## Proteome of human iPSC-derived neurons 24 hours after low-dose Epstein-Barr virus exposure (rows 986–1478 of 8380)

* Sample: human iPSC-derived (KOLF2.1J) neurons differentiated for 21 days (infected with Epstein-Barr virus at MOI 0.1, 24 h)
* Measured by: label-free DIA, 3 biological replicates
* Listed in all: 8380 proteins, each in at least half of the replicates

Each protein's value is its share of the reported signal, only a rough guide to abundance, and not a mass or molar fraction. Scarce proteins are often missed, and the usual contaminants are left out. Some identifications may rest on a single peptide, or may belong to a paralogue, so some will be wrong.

symbol,protein name,amount (ppm)
REEP5,Receptor expression-enhancing protein 5,120
ANKFY1,Rabankyrin-5,120
STMN2,Stathmin-2,120
KIF21A,Kinesin-like protein KIF21A,120
ALDH4A1,"Delta-1-pyrroline-5-carboxylate dehydrogenase, mitochondrial",120
DIRAS1,GTP-binding protein Di-Ras1,120
ATL1,Atlastin-1,120
VCL,Vinculin,120
MYG1,MYG1 exonuclease,120
WDR82,WD repeat-containing protein 82,120
BZW1,eIF5-mimic protein 2,120
IPO9,Importin-9,120
LRRC40,Leucine-rich repeat-containing protein 40,120
QPRT,Nicotinate-nucleotide pyrophosphorylase [carboxylating],120
AP1G1,AP-1 complex subunit gamma-1,120
NDRG4,Protein NDRG4,120
IARS2,"Isoleucine--tRNA ligase, mitochondrial",120
CBR1,Carbonyl reductase [NADPH] 1,120
SH3BGRL2,SH3 domain-binding glutamic acid-rich-like protein 2,120
GPX1,Glutathione peroxidase 1,120
TOLLIP,Toll-interacting protein,120
RPL36AL/RPL36A,Ribosomal protein eL42-like,120
BSG,Basigin,120
ACSL3,Fatty acid CoA ligase Acsl3,120
RAB5A,Ras-related protein Rab-5A,120
RPS12,Small ribosomal subunit protein eS12,120
TFG,Protein TFG,120
SEC31A,Protein transport protein Sec31A,120
CAMKV,CaM kinase-like vesicle-associated protein,120
SARM1,NAD(+) hydrolase SARM1,120
LAMP1,Lysosome-associated membrane glycoprotein 1,120
G3BP2,Ras GTPase-activating protein-binding protein 2,120
AMPD2,AMP deaminase 2,120
ATP9A,Probable phospholipid-transporting ATPase IIA,120
SF3B2,Splicing factor 3B subunit 2,120
AP3D1,AP-3 complex subunit delta-1,120
HUWE1,E3 ubiquitin-protein ligase HUWE1,120
LARP1,La-related protein 1,120
CARM1,Histone-arginine methyltransferase CARM1,120
CDIPT,CDP-diacylglycerol--inositol 3-phosphatidyltransferase,120
MESD,LRP chaperone MESD,120
ACIN1,Apoptotic chromatin condensation inducer in the nucleus,120
PPP2R5B,Serine/threonine-protein phosphatase 2A 56 kDa regulatory subunit beta isoform,120
HNRNPF,Heterogeneous nuclear ribonucleoprotein F,120
MAP1S,Microtubule-associated protein 1S,120
COMT,Catechol O-methyltransferase,120
EIF3E,Eukaryotic translation initiation factor 3 subunit E,120
ABAT,"4-aminobutyrate aminotransferase, mitochondrial",120
AKR7A2/AKR7L,Aflatoxin B1 aldehyde reductase member 2,120
TWF1,Twinfilin-1,120
SH3BGRL3,SH3 domain-binding glutamic acid-rich-like protein 3,120
PSMD4,26S proteasome non-ATPase regulatory subunit 4,120
RHOB,Rho-related GTP-binding protein RhoB,120
MTPN,Myotrophin,110
SUGP2,SURP and G-patch domain-containing protein 2,110
FLNC,Filamin-C,110
PDXP,Chronophin,110
PCYOX1L,Prenylcysteine oxidase 1-like,110
WDR37,WD repeat-containing protein 37,110
DNAJB11,DnaJ homolog subfamily B member 11,110
ATP6V0C,V-type proton ATPase 16 kDa proteolipid subunit c,110
COPG2,Coatomer subunit gamma-2,110
PPP2R5E,Serine/threonine-protein phosphatase 2A 56 kDa regulatory subunit epsilon isoform,110
EIF2B3,Translation initiation factor eIF2B subunit gamma,110
TIPRL,TIP41-like protein,110
LSAMP,Limbic system-associated membrane protein,110
CUL3,Cullin-3,110
ANP32B,Acidic leucine-rich nuclear phosphoprotein 32 family member B,110
PGRMC1,Membrane-associated progesterone receptor component 1,110
PRPF8,Pre-mRNA-processing-splicing factor 8,110
EEF1B2,Elongation factor 1-beta,110
HM13,Signal peptide peptidase,110
ALDH5A1,"Succinate-semialdehyde dehydrogenase, mitochondrial",110
ATP6V1G1,V-type proton ATPase subunit G 1,110
RPS29,Small ribosomal subunit protein uS14,110
COPS2,COP9 signalosome complex subunit 2,110
TRIO,Triple functional domain protein,110
FADS2,Acyl-CoA 6-desaturase,110
EIF1AX/EIF1AY,"Eukaryotic translation initiation factor 1A, X-chromosomal",110
PLCL1,Inactive phospholipase C-like protein 1,110
TMPO,"Lamina-associated polypeptide 2, isoforms beta/gamma",110
EML4,Echinoderm microtubule-associated protein-like 4,110
SNX4,Sorting nexin-4,110
TIAL1/TIA1,Nucleolysin TIAR,110
CSNK2B,Casein kinase II subunit beta,110
FAM98B,Protein FAM98B,110
FAHD1,"Oxaloacetate tautomerase FAHD1, mitochondrial",110
SCAMP5,Secretory carrier-associated membrane protein 5,110
LETM1,Mitochondrial proton/calcium exchanger protein,110
EIF5,Eukaryotic translation initiation factor 5,110
SDHA,"Succinate dehydrogenase [ubiquinone] flavoprotein subunit, mitochondrial",110
KPNA2,Importin subunit alpha-1,110
SRCIN1,SRC kinase signaling inhibitor 1,110
TRA2A,Transformer-2 protein homolog alpha,110
NAXE,NAD(P)H-hydrate epimerase,110
SF3B3,Splicing factor 3B subunit 3,110
AK3,"GTP:AMP phosphotransferase AK3, mitochondrial",110
SDCBP,Syntenin-1,110
LONP1,"Lon protease homolog, mitochondrial",110
HSD17B4,Peroxisomal multifunctional enzyme type 2,110
DAD1,Dolichyl-diphosphooligosaccharide--protein glycosyltransferase subunit DAD1,110
CAPN1,Calpain-1 catalytic subunit,110
CCDC39,Coiled-coil domain-containing protein 39,110
DCTN4,Dynactin subunit 4,110
QARS1,Glutamine--tRNA ligase,110
AGK,"Acylglycerol kinase, mitochondrial",110
USO1,General vesicular transport factor p115,110
GNL1,Guanine nucleotide-binding protein-like 1,110
PRKCE,Protein kinase C epsilon type,110
PREPL,Prolyl endopeptidase-like,110
RPS6KA3,Ribosomal protein S6 kinase alpha-3,110
CISD1,CDGSH iron-sulfur domain-containing protein 1,110
ADSS2,Adenylosuccinate synthetase isozyme 2,110
SLC17A6,Vesicular glutamate transporter 2,110
CAD,Multifunctional protein CAD,110
CARHSP1,Calcium-regulated heat-stable protein 1,110
SNRNP200,U5 small nuclear ribonucleoprotein 200 kDa helicase,110
SPCS2,Signal peptidase complex subunit 2,110
DERL1,Derlin-1,110
PUF60,Poly(U)-binding-splicing factor PUF60,110
NEDD8,Ubiquitin-like protein NEDD8,110
SDHB,"Succinate dehydrogenase [ubiquinone] iron-sulfur subunit, mitochondrial",110
SHTN1,Shootin-1,110
ATAD1,Outer mitochondrial transmembrane helix translocase,110
PTPRS,Receptor-type tyrosine-protein phosphatase S,110
NIPSNAP2,Protein NipSnap homolog 2,110
GSS,Glutathione synthetase,110
EIF4H,Eukaryotic translation initiation factor 4H,110
LSM4,U6 snRNA-associated Sm-like protein LSm4,110
ACAA2,"3-ketoacyl-CoA thiolase, mitochondrial",100
EFTUD2,116 kDa U5 small nuclear ribonucleoprotein component,100
EEF1D,Elongation factor 1-delta,100
EWSR1,RNA-binding protein EWS,100
CRACD,Capping protein-inhibiting regulator of actin dynamics,100
ERC1,ELKS/Rab6-interacting/CAST family member 1,100
USP9Y/USP9X,Ubiquitin carboxyl-terminal hydrolase 9Y,100
OAT,"Ornithine aminotransferase, mitochondrial",100
NDUFV1,"NADH dehydrogenase [ubiquinone] flavoprotein 1, mitochondrial",100
AHCYL2,Adenosylhomocysteinase 3,100
GTF2I,General transcription factor II-I,100
COPS6,COP9 signalosome complex subunit 6,100
ASNS,Asparagine synthetase [glutamine-hydrolyzing],100
NT5DC2,5'-nucleotidase domain-containing protein 2,100
WBP2,WW domain-binding protein 2,100
HADH,"Hydroxyacyl-coenzyme A dehydrogenase, mitochondrial",100
EIF3G,Eukaryotic translation initiation factor 3 subunit G,100
AP3M1,AP-3 complex subunit mu-1,100
USP7,Ubiquitin carboxyl-terminal hydrolase 7,100
TFAM,"Transcription factor A, mitochondrial",100
ELOB,Elongin-B,100
GMPS,GMP synthase [glutamine-hydrolyzing],100
SESTD1,SEC14 domain and spectrin repeat-containing protein 1,100
AP3B1/AP3B2,AP-3 complex subunit beta-1,100
CRK,Adapter molecule crk,100
GPD2,"Glycerol-3-phosphate dehydrogenase, mitochondrial",100
EIF3F,Eukaryotic translation initiation factor 3 subunit F,100
GNPDA1/GNPDA2,Glucosamine-6-phosphate deaminase 1,100
CYTH3/CYTH2/CYTH1,Cytohesin-3,100
HSPA13,Heat shock 70 kDa protein 13,100
GSTM2/GSTM4/GSTM1,Glutathione S-transferase Mu 2,100
RABGAP1,Rab GTPase-activating protein 1,100
SMAP1,Stromal membrane-associated protein 1,100
GPX4,Phospholipid hydroperoxide glutathione peroxidase GPX4,100
SPTBN2,"Spectrin beta chain, non-erythrocytic 2",100
PDE6D,"Retinal rod rhodopsin-sensitive cGMP 3',5'-cyclic phosphodiesterase subunit delta",100
EIF2S2,Eukaryotic translation initiation factor 2 subunit 2,100
NAMPT,Nicotinamide phosphoribosyltransferase,100
KIDINS220,Kinase D-interacting substrate of 220 kDa,100
FAF2,FAS-associated factor 2,100
EXOC4,Exocyst complex component 4,100
AIFM1,"Apoptosis-inducing factor 1, mitochondrial",100
GSPT1/GSPT2,Eukaryotic peptide chain release factor GTP-binding subunit ERF3A,100
NT5C2,Cytosolic purine 5'-nucleotidase,100
SACM1L,Phosphatidylinositol-3-phosphatase SAC1,100
LIN28B,Protein lin-28 homolog B,100
BCLAF1,Bcl-2-associated transcription factor 1,100
EIF3D,Eukaryotic translation initiation factor 3 subunit D,100
PDCD6IP,Programmed cell death 6-interacting protein,100
EPB41,Protein 4.1,100
API5,Apoptosis inhibitor 5,100
PAPSS1,Bifunctional 3'-phosphoadenosine 5'-phosphosulfate synthase 1,100
PLXNA1/PLXNA2,Plexin-A1,100
GDPD1,Lysophospholipase D GDPD1,100
CSNK2A2,Casein kinase II subunit alpha',99
DDTL/DDT,D-dopachrome decarboxylase-like protein,99
TRIM3,Tripartite motif-containing protein 3,99
RHEB,GTP-binding protein Rheb,99
PACS1,Phosphofurin acidic cluster sorting protein 1,99
MYO3B,Myosin-IIIb,99
ERLIN2,Erlin-2,99
RIMS1,Regulating synaptic membrane exocytosis protein 1,99
MEAK7,MTOR-associated protein MEAK7,98
FBL,rRNA 2'-O-methyltransferase fibrillarin,98
RPL29,Large ribosomal subunit protein eL29,98
PPFIA3,Liprin-alpha-3,98
PPAT,Amidophosphoribosyltransferase,98
MYO1C,Unconventional myosin-Ic,98
NEO1,Neogenin,98
NAA15,"N-alpha-acetyltransferase 15, NatA auxiliary subunit",98
GAPVD1,GTPase-activating protein and VPS9 domain-containing protein 1,98
THAP5,THAP domain-containing protein 5,98
MTCL3,Microtubule cross-linking factor 3,98
TMEM11,"Transmembrane protein 11, mitochondrial",98
SNU13,NHP2-like protein 1,98
TOP1,DNA topoisomerase 1,97
HPRT1,Hypoxanthine-guanine phosphoribosyltransferase,97
CUL2,Cullin-2,97
SNX1/SNX2,Sorting nexin-1,97
SEC11A,Signal peptidase complex catalytic subunit SEC11A,97
ERGIC1,Endoplasmic reticulum-Golgi intermediate compartment protein 1,97
PLBD2,Putative phospholipase B-like 2,97
MMS19,MMS19 nucleotide excision repair protein homolog,97
CLIP2,CAP-Gly domain-containing linker protein 2,97
RAB35,Ras-related protein Rab-35,97
CDC37,Hsp90 co-chaperone Cdc37,97
ATP6V1D,V-type proton ATPase subunit D,96
BUB3,Mitotic checkpoint protein BUB3,96
PPP5C,Serine/threonine-protein phosphatase 5,96
TIMM50,Mitochondrial import inner membrane translocase subunit TIM50,96
TNPO2,Transportin-2,96
UFD1,Ubiquitin recognition factor in ER-associated degradation protein 1,96
STT3B,Dolichyl-diphosphooligosaccharide--protein glycosyltransferase subunit STT3B,96
SMARCC2,SWI/SNF complex subunit SMARCC2,96
ACACA,Acetyl-CoA carboxylase 1,96
DLAT,"Dihydrolipoyllysine-residue acetyltransferase component of pyruvate dehydrogenase complex, mitochondrial",96
RBBP4,Histone-binding protein RBBP4,96
DEK,Protein DEK,95
EIF4G1,Eukaryotic translation initiation factor 4 gamma 1,95
ASAH1,Acid ceramidase,95
GSPT2,Eukaryotic peptide chain release factor GTP-binding subunit ERF3B,95
SYNGR1,Synaptogyrin-1,95
CYB5R1,NADH-cytochrome b5 reductase 1,95
HMGA2,High mobility group protein HMGI-C,95
ISOC1,Isochorismatase domain-containing protein 1,94
THRAP3,Thyroid hormone receptor-associated protein 3,94
SUPT16H,FACT complex subunit SPT16,94
SRSF6,Serine/arginine-rich splicing factor 6,94
ARHGAP35,Rho GTPase-activating protein 35,93
UBA2,SUMO-activating enzyme subunit 2,93
UBAP2L,Ubiquitin-associated protein 2-like,93
SYT7,Synaptotagmin-7,93
SMARCA5/SMARCA1,SWI/SNF-related matrix-associated actin-dependent regulator of chromatin subfamily A member 5,93
RTCA,RNA 3'-terminal phosphate cyclase,93
GGH,Gamma-glutamyl hydrolase,93
NCBP1,Nuclear cap-binding protein subunit 1,93
MYL12A/MYL12B/MYL9,Myosin regulatory light chain 12A,92
ATP5MJ,"ATP synthase F(0) complex subunit j, mitochondrial",92
BCAP31,B-cell receptor-associated protein 31,92
IRGQ,Immunity-related GTPase family Q protein,92
RBM14,RNA-binding protein 14,92
BRSK2/BRSK1,Serine/threonine-protein kinase BRSK2,92
ATAD3A,ATPase family AAA domain-containing protein 3A,92
PNP,Purine nucleoside phosphorylase,92
EPHB2,Ephrin type-B receptor 2,92
BSCL2,Seipin,92
UBA6,Ubiquitin-like modifier-activating enzyme 6,91
EIF3H,Eukaryotic translation initiation factor 3 subunit H,91
UBE2E2,Ubiquitin-conjugating enzyme E2 E2,91
DDX39A,ATP-dependent RNA helicase DDX39A,91
SRSF9,Serine/arginine-rich splicing factor 9,91
FIS1,Mitochondrial fission 1 protein,91
GPSM1,G-protein-signaling modulator 1,91
SUMO4/SUMO2/SUMO3,Small ubiquitin-related modifier 4,91
STT3A,Dolichyl-diphosphooligosaccharide--protein glycosyltransferase subunit STT3A,91
VBP1,Prefoldin subunit 3,91
NIT1,Deaminated glutathione amidase,91
FLII,Protein flightless-1 homolog,91
UBA5,Ubiquitin-like modifier-activating enzyme 5,90
KIF1A,Kinesin-like protein KIF1A,90
CSNK1A1L/CSNK1A1,Casein kinase I isoform alpha-like,90
RAB4A,Ras-related protein Rab-4A,90
NDUFA10,"NADH dehydrogenase [ubiquinone] 1 alpha subcomplex subunit 10, mitochondrial",90
DHRS7,Dehydrogenase/reductase SDR family member 7,89
ZNF207,BUB3-interacting and GLEBS motif-containing protein ZNF207,89
KBTBD11,Kelch repeat and BTB domain-containing protein 11,89
TCAF1,TRPM8 channel-associated factor 1,89
ATP1A1,Sodium/potassium-transporting ATPase subunit alpha-1,89
LUC7L3,Luc7-like protein 3,89
KPNA4,Importin subunit alpha-3,89
ERO1A,ERO1-like protein alpha,89
MTCH1,Mitochondrial carrier homolog 1,89
P2RX3,P2X purinoceptor 3,89
NXN,Nucleoredoxin,89
SH3GLB1,Endophilin-B1,89
NOP56,Nucleolar protein 56,89
DAZAP1,DAZ-associated protein 1,89
PPM1H,Protein phosphatase 1H,88
NDUFA11,NADH dehydrogenase [ubiquinone] 1 alpha subcomplex subunit 11,88
RET,Proto-oncogene tyrosine-protein kinase receptor Ret,88
UPF1,Regulator of nonsense transcripts 1,88
CAPN2,Calpain-2 catalytic subunit,88
AFG3L2,Mitochondrial inner membrane m-AAA protease component AFG3L2,88
PPM1E,Protein phosphatase 1E,88
TUT4,Terminal uridylyltransferase 4,88
CRAT,Carnitine O-acetyltransferase,87
INPP5F,Phosphatidylinositide phosphatase SAC2,87
RPS15,Small ribosomal subunit protein uS19,87
LRRC57,Leucine-rich repeat-containing protein 57,87
SRP68,Signal recognition particle subunit SRP68,87
PSMD8,26S proteasome non-ATPase regulatory subunit 8,87
LSM12,Protein LSM12,87
DDX19A/DDX19B,ATP-dependent RNA helicase DDX19A,87
GNA11,Guanine nucleotide-binding protein subunit alpha-11,86
ARL1,ADP-ribosylation factor-like protein 1,86
SMURF1,E3 ubiquitin-protein ligase SMURF1,86
ELMOD2,ELMO domain-containing protein 2,86
CCDC124,Coiled-coil domain-containing protein 124,86
COPE,Coatomer subunit epsilon,86
RAB23,Ras-related protein Rab-23,86
NLN,"Neurolysin, mitochondrial",86
RAB21,Ras-related protein Rab-21,86
DCTN5,Dynactin subunit 5,86
BOLA2,BolA-like protein 2,86
MAT2A,S-adenosylmethionine synthase isoform type-2,86
MAPK3,Mitogen-activated protein kinase 3,86
SPOCK3,Testican-3,86
MAP2K1,Dual specificity mitogen-activated protein kinase kinase 1,86
PCCA,"Propionyl-CoA carboxylase alpha chain, mitochondrial",85
GRB2,Growth factor receptor-bound protein 2,85
IDH3A,"Isocitrate dehydrogenase [NAD] subunit alpha, mitochondrial",85
WDR7,WD repeat-containing protein 7,84
PYCR1,"Pyrroline-5-carboxylate reductase 1, mitochondrial",84
SART3,"Spliceosome associated factor 3, U4/U6 recycling protein",84
NSFL1C,NSFL1 cofactor p47,84
RAB33A,Ras-related protein Rab-33A,84
GTPBP1,GTP-binding protein 1,84
CSNK1D/CSNK1E,Casein kinase I isoform delta,84
PBDC1,Protein PBDC1,84
CADM1,Cell adhesion molecule 1,84
FEN1,Flap endonuclease 1,84
PRPSAP2,Phosphoribosyl pyrophosphate synthase-associated protein 2,84
SNX6,Sorting nexin-6,84
AFAP1,Actin filament-associated protein 1,84
DUSP3,Dual specificity protein phosphatase 3,83
ALDH18A1,Delta-1-pyrroline-5-carboxylate synthase,83
ACAD8,"Isobutyryl-CoA dehydrogenase, mitochondrial",83
ZNF512,Zinc finger protein 512,83
DCTN6,Dynactin subunit 6,83
ALDH3A2,Aldehyde dehydrogenase family 3 member A2,83
DCXR,L-xylulose reductase,83
ACOT13,Acyl-coenzyme A thioesterase 13,83
FMR1,Fragile X messenger ribonucleoprotein 1,83
ITPA,Inosine triphosphate pyrophosphatase,83
PPIP5K2/PPIP5K1,Inositol hexakisphosphate and diphosphoinositol-pentakisphosphate kinase 2,83
EIF3L,Eukaryotic translation initiation factor 3 subunit L,83
PFAS,Phosphoribosylformylglycinamidine synthase,82
SNAP25,Synaptosomal-associated protein 25,82
CELF1,CUGBP Elav-like family member 1,82
DLG3,Disks large homolog 3,82
SMU1,WD40 repeat-containing protein SMU1,82
CTBP2,C-terminal-binding protein 2,82
ARPC5,Actin-related protein 2/3 complex subunit 5,82
SAE1,SUMO-activating enzyme subunit 1,82
ACTL6A,Actin-like protein 6A,82
PANK4,4'-phosphopantetheine phosphatase,82
LINGO1,Leucine-rich repeat and immunoglobulin-like domain-containing nogo receptor-interacting protein 1,82
RPL37AP8/RPL37A,Putative ribosomal protein eL43-like,81
CNTNAP1,Contactin-associated protein 1,81
FNBP1L,Formin-binding protein 1-like,81
GATD1,Glutamine amidotransferase-like class 1 domain-containing protein 1,81
PRPF38A,Pre-mRNA-splicing factor 38A,81
SEC24C,Protein transport protein Sec24C,81
SNX30,Sorting nexin-30,81
SARNP,SAP domain-containing ribonucleoprotein,81
LNPK,Endoplasmic reticulum junction formation protein lunapark,81
SERINC1,Serine incorporator 1,81
RCC1,Regulator of chromosome condensation,81
ARHGEF7,Rho guanine nucleotide exchange factor 7,80
CALB1,Calbindin,80
PSMF1,Proteasome inhibitor PI31 subunit,80
MVK,Mevalonate kinase,80
STRIP1,Striatin-interacting protein 1,80
LSM8,U6 snRNA-associated Sm-like protein LSm8,80
TBC1D24,TBC1 domain family member 24,80
PITPNC1,Cytoplasmic phosphatidylinositol transfer protein 1,80
DIABLO,Diablo IAP-binding mitochondrial protein,80
TES,Testin,80
CNBP,CCHC-type zinc finger nucleic acid binding protein,80
ACOT9,"Acyl-coenzyme A thioesterase 9, mitochondrial",80
ARHGAP1,Rho GTPase-activating protein 1,80
NDUFB6,NADH dehydrogenase [ubiquinone] 1 beta subcomplex subunit 6,79
GPD1L,Glycerol-3-phosphate dehydrogenase 1-like protein,79
CUL4B,Cullin-4B,79
TMEM126A,Transmembrane protein 126A,79
MPZL1,Myelin protein zero-like protein 1,79
RHOT1,Mitochondrial Rho GTPase 1,79
SEC63,Translocation protein SEC63 homolog,79
NDUFA12,NADH dehydrogenase [ubiquinone] 1 alpha subcomplex subunit 12,79
TMEM43,Transmembrane protein 43,79
HIBCH,"3-hydroxyisobutyryl-CoA hydrolase, mitochondrial",79
SMARCA2/SMARCA4,SWI/SNF-related matrix-associated actin-dependent regulator of chromatin subfamily A member 2,79
SBDS,Ribosome maturation protein SBDS,79
AARSD1,Alanyl-tRNA editing protein Aarsd1,79
AFDN,Afadin,79
MACROD1,ADP-ribose glycohydrolase MACROD1,79
PRR36,Proline-rich protein 36,79
EPHX1,Epoxide hydrolase 1,79
CHORDC1,Cysteine and histidine-rich domain-containing protein 1,78
PRKCSH,Glucosidase 2 subunit beta,78
BTF3L4,Transcription factor BTF3 homolog 4,78
GRIPAP1,GRIP1-associated protein 1,78
NRXN2,Neurexin-2,78
PPM1A/PPM1B,Protein phosphatase 1A,78
HSPA4L,Heat shock 70 kDa protein 4L,78
BUD31,Protein BUD31 homolog,78
IDI1,Isopentenyl-diphosphate Delta-isomerase 1,78
CHD4,Chromodomain-helicase-DNA-binding protein 4,78
MRPS11,Small ribosomal subunit protein uS11m,78
RALYL,RNA-binding Raly-like protein,78
KIF3A,Kinesin-like protein KIF3A,78
OGT,UDP-N-acetylglucosamine--peptide N-acetylglucosaminyltransferase 110 kDa subunit,78
TFCP2/UBP1,Alpha-globin transcription factor CP2,78
BPGM,Bisphosphoglycerate mutase,78
CUL5,Cullin-5,77
OSTC,Oligosaccharyltransferase complex subunit OSTC,77
FUCA1,Tissue alpha-L-fucosidase,77
MPP2,MAGUK p55 subfamily member 2,77
PCBP4,Poly(rC)-binding protein 4,77
NOVA2,RNA-binding protein Nova-2,77
GGCT,Gamma-glutamylcyclotransferase,77
NUDT11/NUDT4B/NUDT4/…,Diphosphoinositol polyphosphate phosphohydrolase 3-beta,77
NRBP1,Nuclear receptor-binding protein,77
PTGR1,Prostaglandin reductase 1,77
TECR,Very-long-chain enoyl-CoA reductase,77
TMX4,Thioredoxin-related transmembrane protein 4,77
KIF21B,Kinesin-like protein KIF21B,76
DNAJC6,Auxilin,76
TM9SF2,Transmembrane 9 superfamily member 2,76
TRMT10C,tRNA methyltransferase 10 homolog C,76
DCTN3,Dynactin subunit 3,76
UBE2K,Ubiquitin-conjugating enzyme E2 K,76
DRAP1,Dr1-associated corepressor,76
KHSRP,Far upstream element-binding protein 2,76
ATP5MK,"ATP synthase F(0) complex subunit k, mitochondrial",76
PDXK,Pyridoxal kinase,76
NUBP2,Cytosolic Fe-S cluster assembly factor NUBP2,76
FMNL2,Formin-like protein 2,76
COPS5,COP9 signalosome complex subunit 5,76
DPM1,Dolichol-phosphate mannosyltransferase subunit 1,76
AIP,AH receptor-interacting protein,76
SIRT2,NAD-dependent protein deacetylase sirtuin-2,76
CD47,Leukocyte surface antigen CD47,76
ALDH6A1,"Methylmalonate-semialdehyde/malonate-semialdehyde dehydrogenase [acylating], mitochondrial",76
MOGS,Mannosyl-oligosaccharide glucosidase,76
RSU1,Ras suppressor protein 1,75
EIF6,Eukaryotic translation initiation factor 6,75
MSMO1,Methylsterol monooxygenase 1,75
UBE2O,(E3-independent) E2 ubiquitin-conjugating enzyme,75
PRKCI,Protein kinase C iota type,75
CBX1,Chromobox protein homolog 1,75
MACF1,"Microtubule-actin cross-linking factor 1, isoforms 1/2/3/4/5",75
EPM2AIP1,EPM2A-interacting protein 1,75
PSMD5,26S proteasome non-ATPase regulatory subunit 5,75
VAC14,Protein VAC14 homolog,75
ASS1,Argininosuccinate synthase,75
CYB5B,Cytochrome b5 type B,74
TMA7,Translation machinery-associated protein 7,74
TBC1D10B,TBC1 domain family member 10B,74
CTPS2,CTP synthase 2,74
PRKCB,Protein kinase C beta type,74
C3,Complement C3,74
PLCH1,"1-phosphatidylinositol 4,5-bisphosphate phosphodiesterase eta-1",74
SNX3,Sorting nexin-3,74
MARK1,Serine/threonine-protein kinase MARK1,74
ATP5PD,"ATP synthase peripheral stalk subunit d, mitochondrial",74
MARK3,MAP/microtubule affinity-regulating kinase 3,74
GUK1,Guanylate kinase,74
SEC11C,Signal peptidase complex catalytic subunit SEC11C,74
INPP4A,Inositol polyphosphate-4-phosphatase type I A,74
MICAL1,[F-actin]-monooxygenase MICAL1,73
BPHL,Serine hydrolase BPHL,73
MTX2,Metaxin-2,73
UFM1,Ubiquitin-fold modifier 1,73
TXNDC5,Thioredoxin domain-containing protein 5,73
HDAC6,Protein deacetylase HDAC6,73
NLGN2,Neuroligin-2,73
PTP4A2,Protein tyrosine phosphatase type IVA 2,73
ACYP1,Acylphosphatase-1,73
DYNC1I1,Cytoplasmic dynein 1 intermediate chain 1,73
CPSF6,Cleavage and polyadenylation specificity factor subunit 6,73
PYM1,Partner of Y14 and mago,73
MSI1,RNA-binding protein Musashi homolog 1,73
MT-ND1,NADH-ubiquinone oxidoreductase chain 1,73
RBM25,RNA-binding protein 25,73
NUP210,Nuclear pore membrane glycoprotein 210,72
LRP1,Prolow-density lipoprotein receptor-related protein 1,72
DNAJC11,DnaJ homolog subfamily C member 11,72
UBE3A,Ubiquitin-protein ligase E3A,72
RSL1D1,Ribosomal L1 domain-containing protein 1,72
ISLR2,Immunoglobulin superfamily containing leucine-rich repeat protein 2,72
ADO,2-aminoethanethiol dioxygenase,72
GABARAP/GABARAPL2/GABARAPL1,Gamma-aminobutyric acid receptor-associated protein,72
SORD,Sorbitol dehydrogenase,72